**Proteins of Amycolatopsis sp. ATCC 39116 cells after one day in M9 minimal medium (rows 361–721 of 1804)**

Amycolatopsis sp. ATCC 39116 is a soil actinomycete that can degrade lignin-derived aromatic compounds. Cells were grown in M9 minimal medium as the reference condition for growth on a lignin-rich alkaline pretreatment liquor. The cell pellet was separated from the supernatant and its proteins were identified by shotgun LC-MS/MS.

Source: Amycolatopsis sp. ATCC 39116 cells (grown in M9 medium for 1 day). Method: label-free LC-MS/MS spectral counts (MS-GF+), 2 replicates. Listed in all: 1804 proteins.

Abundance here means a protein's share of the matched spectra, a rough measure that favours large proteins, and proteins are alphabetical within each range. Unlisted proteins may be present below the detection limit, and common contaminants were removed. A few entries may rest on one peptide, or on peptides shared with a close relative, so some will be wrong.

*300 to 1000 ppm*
id	name
WP_003102113.1	30S ribosomal protein S12
WP_005443304.1	translation initiation factor IF-1
WP_017981232.1	16S rRNA maturation RNase YbeY
WP_017981770.1	30S ribosomal protein S15
WP_017981979.1	translation initiation factor IF-3
WP_017982415.1	glyoxalase
WP_017982463.1	ubiquitin
WP_017983069.1	DNA-directed RNA polymerase subunit omega
WP_017983685.1	two-component system response regulator
WP_017983871.1	cyclase
WP_017983985.1	transcriptional regulator
WP_017984058.1	chemotaxis protein CheY
WP_017984065.1	hypothetical protein
WP_017984111.1	hypothetical protein
WP_017984337.1	iron-sulfur cluster biosynthesis protein
WP_017985373.1	trehalose-phosphate synthase
WP_017985765.1	phosphoribosylaminoimidazole synthetase
WP_017985983.1	hypothetical protein
WP_017986208.1	ABC transporter ATP-binding protein
WP_017986513.1	hypothetical protein
WP_017986612.1	50S ribosomal protein L16
WP_017986615.1	50S ribosomal protein L14
WP_017986616.1	50S ribosomal protein L24
WP_017986631.1	30S ribosomal protein S13
WP_017986686.1	LuxR family transcriptional regulator
WP_017986898.1	DNA-binding protein
WP_017986955.1	hydroxylase
WP_017987056.1	glutamine synthetase
WP_017987099.1	cell division protein FtsX
WP_017987479.1	isopropylmalate isomerase
WP_017987495.1	AsnC family transcriptional regulator
WP_017987579.1	hypothetical protein
WP_017987582.1	50S ribosomal protein L19
WP_017987594.1	uridylate kinase
WP_017987650.1	ribose 5-phosphate isomerase
WP_017987723.1	nucleoside diphosphate kinase
WP_017987730.1	50S ribosomal protein L21
WP_017987731.1	50S ribosomal protein L27
WP_017988045.1	branched-chain amino acid ABC transporter ATP-binding protein
WP_017988089.1	peptide-binding protein
WP_017988091.1	hypothetical protein
WP_020415949.1	hypothetical protein
WP_020415963.1	acyl-ACP desaturase
WP_020415969.1	
WP_020416018.1	hypothetical protein
WP_020416095.1	nitroreductase
WP_020416160.1	acyl-CoA dehydrogenase
WP_020416217.1	membrane protein
WP_020416220.1	thioredoxin reductase
WP_020416225.1	chromosome partitioning protein ParB
WP_020416229.1	protein translocase component YidC
WP_020416272.1	potassium-transporting ATPase subunit B
WP_020416279.1	cystathionine gamma-synthase
WP_020416281.1	glycosyl transferase
WP_020416297.1	aldolase
WP_020416299.1	NAD-dependent dehydratase
WP_020416313.1	hypothetical protein
WP_020416323.1	3-hydroxy-2-methylbutyryl-CoA dehydrogenase
WP_020416344.1	branched-chain alpha-keto acid dehydrogenase subunit E2
WP_020416345.1	2-oxoisovalerate dehydrogenase subunit beta
WP_020416354.1	ABC transporter substrate-binding protein
WP_020416356.1	ABC transporter
WP_020416364.1	peptidase S49
WP_020416371.1	cytochrome P450
WP_020416372.1	preprotein translocase SecA
WP_020416376.1	bacterioferritin
WP_020416411.1	prephenate dehydratase
WP_020416422.1	haloalkane dehalogenase
WP_020416425.1	seryl-tRNA synthetase
WP_020416454.1	hypothetical protein
WP_020416463.1	hypothetical protein
WP_020416493.1	RNA polymerase sigma factor SigF
WP_020416497.1	aminotransferase
WP_020416498.1	carboxymethylenebutenolidase
WP_020416499.1	acetoacetyl-CoA synthetase
WP_020416550.1	iron siderophore-binding protein
WP_020416568.1	sulfonate ABC transporter substrate-binding protein
WP_020416570.1	sulfate adenylyltransferase subunit 2
WP_020416572.1	sulfite reductase
WP_020416603.1	molecular chaperone DnaJ
WP_020416605.1	hydrolase
WP_020416606.1	phosphate starvation protein PhoH
WP_020416608.1	cytidine deaminase
WP_020416696.1	histidyl-tRNA synthetase
WP_020416738.1	fumarylacetoacetase
WP_020416785.1	hypothetical protein
WP_020416814.1	phosphoribosylaminoimidazole-succinocarboxamide synthase
WP_020416860.1	aldose epimerase
WP_020416932.1	molybdenum cofactor biosynthesis protein MoaB
WP_020416936.1	malate dehydrogenase
WP_020417038.1	hypothetical protein
WP_020417039.1	CarD family transcriptional regulator
WP_020417064.1	metal ABC transporter substrate-binding protein
WP_020417072.1	monooxygenase
WP_020417371.1	pyrroline-5-carboxylate reductase
WP_020417384.1	porphobilinogen deaminase
WP_020417416.1	NADH dehydrogenase subunit C
WP_020417418.1	NADH dehydrogenase subunit E
WP_020417419.1	NADH dehydrogenase subunit F
WP_020417422.1	ferredoxin
WP_020417433.1	2-oxoacid ferredoxin oxidoreductase subunit beta
WP_020417519.1	ABC transporter substrate-binding protein
WP_020417583.1	glutamine-synthetase adenylyltransferase
WP_020417587.1	membrane protein
WP_020417596.1	hydrolase
WP_020417613.1	allantoate amidohydrolase
WP_020417614.1	N-formimino-L-glutamate deiminase
WP_020417705.1	histidine kinase
WP_020417720.1	hydantoinase
WP_020417753.1	aldehyde dismutase
WP_020417772.1	hypothetical protein
WP_020417774.1	diaminopimelate decarboxylase
WP_020417776.1	threonine synthase
WP_020417804.1	serine hydrolase
WP_020417810.1	enoyl-CoA hydratase
WP_020417819.1	dihydroxyacetone kinase
WP_020417849.1	5'-3' exonuclease
WP_020417872.1	ABC transporter
WP_020417948.1	peptide ABC transporter substrate-binding protein
WP_020417979.1	carnitine dehydratase
WP_020418116.1	signal recognition particle-docking protein FtsY
WP_020418126.1	nitroreductase
WP_020418218.1	hypothetical protein
WP_020418220.1	DSBA oxidoreductase
WP_020418265.1	5-methyltetrahydropteroyltriglutamate--homocysteine methyltransferase
WP_020418363.1	hypothetical protein
WP_020418376.1	chaperone protein ClpB
WP_020418404.1	nucleoside triphosphate hydrolase
WP_020418437.1	enoyl-ACP reductase
WP_020418448.1	membrane protein
WP_020418463.1	histidyl-tRNA synthetase
WP_020418481.1	AMP-dependent synthetase
WP_020418482.1	enoyl-CoA hydratase
WP_020418515.1	ABC transporter
WP_020418708.1	aminotransferase class V
WP_020418724.1	hypothetical protein
WP_020418742.1	SAM-dependent methyltransferase
WP_020418765.1	methyltransferase type 11
WP_020418829.1	XRE family transcriptional regulator
WP_020419385.1	NADH dehydrogenase
WP_020419403.1	hypothetical protein
WP_020419428.1	50S ribosomal protein L25
WP_020419431.1	long-chain fatty acid--CoA ligase
WP_020419477.1	hypothetical protein
WP_020419562.1	polyketide cyclase
WP_020419570.1	hypothetical protein
WP_020419573.1	transpeptidase
WP_020419640.1	prolyl-tRNA synthetase
WP_020419667.1	dihydropyrimidine dehydrogenase subunit A
WP_020419669.1	ABC transporter substrate-binding protein
WP_020419681.1	tryptophan synthase subunit alpha
WP_020419682.1	tryptophan synthase subunit beta
WP_020419683.1	indole-3-glycerol-phosphate synthase
WP_020419691.1	1-(5-phosphoribosyl)-5-[(5-phosphoribosylamino)methylideneamino] imidazole-4-carboxamide isomerase
WP_020419725.1	hypothetical protein
WP_020419759.1	NAD-binding protein of Kef-type K+ transporter
WP_020419804.1	alcohol dehydrogenase
WP_020419860.1	hypothetical protein
WP_020419977.1	luciferase
WP_020419978.1	peptidase S9
WP_020419984.1	hypothetical protein
WP_020419989.1	ATP-dependent DNA ligase
WP_020420003.1	phosphoglucosamine mutase
WP_020420021.1	acyl-CoA synthetase
WP_020420050.1	GMP synthase
WP_020420055.1	LuxR family transcriptional regulator
WP_020420165.1	LuxR family transcriptional regulator
WP_020420167.1	NAD(P)H nitroreductase
WP_020420251.1	VWA domain-containing protein
WP_020420299.1	catalase
WP_020420311.1	penicillin-binding protein
WP_020420314.1	hypothetical protein
WP_020420336.1	hypothetical protein
WP_020420364.1	enoyl-CoA hydratase
WP_020420368.1	dipeptidyl aminopeptidase
WP_020420395.1	Zn-dependent hydrolase
WP_020420413.1	reactive intermediate/imine deaminase
WP_020420417.1	phenylalanyl-tRNA synthetase subunit alpha
WP_020420424.1	N-acetyl-gamma-glutamyl-phosphate reductase
WP_020420426.1	acetylornithine aminotransferase
WP_020420427.1	ornithine carbamoyltransferase
WP_020420429.1	argininosuccinate lyase
WP_020420434.1	succinate-semialdehyde dehydrogenase
WP_020420435.1	4-aminobutyrate aminotransferase
WP_020420439.1	hypothetical protein
WP_020420441.1	acetyl-CoA acetyltransferase
WP_020420461.1	acetyl/propionyl-CoA carboxylase subuit alpha
WP_020420486.1	malate dehydrogenase
WP_020420580.1	glycogen debranching protein
WP_020420581.1	maltooligosyl trehalose synthase
WP_020420640.1	ribosome-associated GTPase EngA
WP_020420656.1	3-phosphoshikimate 1-carboxyvinyltransferase
WP_020420660.1	thiamin pyrophosphokinase
WP_020420698.1	peptidylprolyl isomerase
WP_020420705.1	preprotein translocase subunit YajC
WP_020420710.1	transcriptional regulator
WP_020420755.1	ATP-dependent Clp protease ATP-binding subunit ClpX
WP_020420811.1	30S ribosomal protein S20
WP_020420820.1	2-nitropropane dioxygenase
WP_020420921.1	MaoC family dehydratase
WP_020420930.1	ABC transporter ATP-binding protein
WP_020420939.1	sodium:proton antiporter
WP_020420948.1	peptidase M17
WP_020420949.1	hypothetical protein
WP_020420950.1	enoyl-CoA hydratase
WP_020420967.1	F420-0--gamma-glutamyl ligase
WP_020420991.1	acyl-CoA dehydrogenase
WP_020421073.1	galactokinase
WP_020421074.1	UDP-glucose 4-epimerase
WP_020421082.1	prolyl oligopeptidase
WP_020421105.1	hypothetical protein
WP_020421163.1	hypothetical protein
WP_020421256.1	metal-sulfur cluster biosynthesis protein
WP_020421257.1	cysteine desulfurase
WP_020421345.1	hypothetical protein
WP_020421402.1	phosphoribosylformylglycinamidine synthase
WP_020421403.1	phosphoribosylformylglycinamidine synthase
WP_020421429.1	glycine cleavage system protein T
WP_020421439.1	mycothiol acetyltransferase
WP_020421440.1	ABC transporter substrate-binding protein
WP_020421451.1	hypothetical protein
WP_020421497.1	acetyl-CoA acetyltransferase
WP_020421609.1	serine protease
WP_020421613.1	two-component system response regulator
WP_020421618.1	deaminase
WP_020421634.1	dehydrogenase
WP_020421640.1	universal stress protein
WP_020421648.1	hypothetical protein
WP_020421654.1	ornithine carbamoyltransferase
WP_020421659.1	signal transduction protein
WP_020421669.1	hypothetical protein
WP_020421771.1	(Fe-S)-cluster assembly protein
WP_020421784.1	tryptophanyl-tRNA synthetase
WP_020421804.1	hypothetical protein
WP_020421817.1	betaine-aldehyde dehydrogenase
WP_020421872.1	nicotinate-nucleotide--dimethylbenzimidazole phosphoribosyltransferase
WP_020421890.1	magnesium chelatase
WP_020421915.1	RNA-binding protein
WP_020421931.1	methyltransferase type 11
WP_020421932.1	enoyl-CoA hydratase
WP_020422020.1	nitroreductase
WP_020422055.1	ribosome-binding factor A
WP_020422071.1	4-hydroxy-tetrahydrodipicolinate reductase
WP_020422160.1	histidine kinase
WP_020422164.1	alanine-phosphoribitol ligase
WP_020422293.1	dipeptide/oligopeptide/nickel ABC transporter ATP-binding protein
WP_020422339.1	3,4-dihydroxy-2-butanone 4-phosphate synthase
WP_020422360.1	elongation factor P
WP_020422366.1	3-dehydroquinate synthase
WP_020422433.1	hypothetical protein
WP_020422437.1	O-phosphoserine sulfhydrylase
WP_020422451.1	peroxiredoxin
WP_020422495.1	malonyl CoA-ACP transacylase
WP_020422496.1	3-oxoacyl-ACP synthase
WP_020422504.1	hypothetical protein
WP_020422516.1	L-lactate 2-monooxygenase
WP_020422530.1	O-methyltransferase
WP_020422543.1	aldehyde dehydrogenase
WP_020422549.1	hypothetical protein
WP_020422651.1	hypoxanthine phosphoribosyltransferase
WP_020422653.1	hypothetical protein
WP_020422672.1	potassium transporter
WP_020422716.1	carbon-monoxide dehydrogenase
WP_020422758.1	NAD-dependent DNA ligase LigA
WP_020422770.1	methionine synthase
WP_020422773.1	ATP phosphoribosyltransferase
WP_020422834.1	pyruvate dehydrogenase
WP_020422886.1	gluconate kinase
WP_020423001.1	two-component system sensor histidine kinase
WP_020423137.1	16S rRNA (cytosine(1402)-N(4))-methyltransferase
WP_020423145.1	UDP-N-acetylmuramate--alanine ligase
WP_020423168.1	glycerol-3-phosphate dehydrogenase
WP_020423174.1	pyridine nucleotide-disulfide oxidoreductase
WP_020423179.1	methylmalonyl-CoA mutase
WP_020423228.1	phytoene dehydrogenase
WP_020423309.1	adenylosuccinate synthetase
WP_020423342.1	histidine kinase
WP_020423343.1	chemotaxis protein CheY
WP_020423366.1	ribosomal subunit interface protein
WP_020423399.1	penicillin-binding protein, partial
WP_020423407.1	30S ribosomal protein S18
WP_020423439.1	2-hydroxyacid dehydrogenase
WP_020423475.1	hypothetical protein
WP_020423476.1	F420-dependent oxidoreductase
WP_020423499.1	O-methyltransferase involved in polyketide biosynthesis
WP_020486749.1	multidrug DMT transporter permease
WP_026153076.1	potassium transporter TrkA
WP_026153352.1	phospho-2-dehydro-3-deoxyheptonate aldolase
WP_026153467.1	RNA polymerase sigma factor RpoE
WP_026153557.1	HAD family hydrolase
WP_026153631.1	hypothetical protein
WP_027932495.1	purine nucleoside phosphorylase
WP_027932626.1	50S ribosomal protein L18
WP_027934110.1	fructose 1,6-bisphosphatase
WP_027935563.1	aldo/keto reductase
WP_027935589.1	hypothetical protein
WP_027935599.1	pyruvate dehydrogenase
WP_027935629.1	hypothetical protein
WP_027935640.1	enoyl-CoA hydratase
WP_027935719.1	trehalose phosphatase
WP_027935722.1	cysteinyl-tRNA synthetase
WP_027935729.1	lysyl-tRNA synthetase
WP_027935775.1	glutamate-1-semialdehyde aminotransferase
WP_027935785.1	hypothetical protein
WP_027935796.1	type VII secretion protein EccC
WP_027935818.1	cysteine desulfurase
WP_027935827.1	ATP synthase F0F1 subunit epsilon
WP_027935830.1	ABC transporter substrate-binding protein
WP_027935868.1	thiamine monophosphate kinase
WP_027935889.1	4-hydroxy-3-methylbut-2-en-1-yl diphosphate synthase
WP_027935938.1	glycine cleavage system protein H
WP_027935973.1	ribosome maturation factor RimP
WP_027935978.1	myo-inositol-1-monophosphatase
WP_027935980.1	fumarate hydratase
WP_027935984.1	amidohydrolase
WP_027935996.1	D-ribose transporter ATP-binding protein
WP_027935999.1	(4Fe-4S) protein
WP_027936052.1	hypothetical protein
WP_027936102.1	hypothetical protein
WP_027936107.1	glutamate ABC transporter ATP-binding protein
WP_027936114.1	imidazole glycerol phosphate synthase
WP_027936162.1	type VII secretion protein
WP_027936186.1	cell division protein FtsH
WP_027936203.1	hypothetical protein
WP_027936206.1	RpiR family transcriptional regulator
WP_027936220.1	hydrolase
WP_027936222.1	ABC transporter ATP-binding protein
WP_027936277.1	hypothetical protein
WP_027936284.1	serine protease
WP_027936302.1	alcohol dehydrogenase
WP_027936331.1	NADPH--quinone reductase
WP_027936364.1	GlcNAc-PI de-N-acetylase
WP_027936392.1	acyl-CoA synthetase
WP_027936405.1	TetR family transcriptional regulator
WP_027936413.1	methenyltetrahydrofolate cyclohydrolase
WP_027936420.1	adenosine deaminase
WP_027936433.1	menaquinol-cytochrome C reductase
WP_027936436.1	asparagine synthase
WP_027936445.1	amino acid-binding protein
WP_027936486.1	transcriptional regulator
WP_027936490.1	phosphoenolpyruvate carboxykinase
WP_027936505.1	phosphopantothenoylcysteine decarboxylase
WP_027936554.1	histidine kinase
WP_027936563.1	hypothetical protein
WP_027936630.1	aminotransferase class V
WP_027936637.1	laccase
WP_027936707.1	diguanylate cyclase
WP_037323030.1	imidazole glycerol phosphate synthase
WP_039791160.1	malyl-CoA thiolesterase
WP_039791865.1	general stress protein
WP_039791880.1	histidine kinase
WP_039791896.1	amino acid dehydrogenase
WP_039791960.1	pyridine nucleotide-disulfide oxidoreductase
WP_039792078.1	UDP-N-acetylmuramoylalanyl-D-glutamate--2, 6-diaminopimelate ligase
WP_039792089.1	gamma-glutamyl cyclotransferase
WP_051079479.1	LytR family transcriptional regulator
WP_051079538.1	glmZ(sRNA)-inactivating NTPase
WP_051123456.1	Clp protease ClpP
WP_051123504.1	delta-aminolevulinic acid dehydratase
WP_051123645.1	ribokinase
WP_051123649.1	iron ABC transporter ATP-binding protein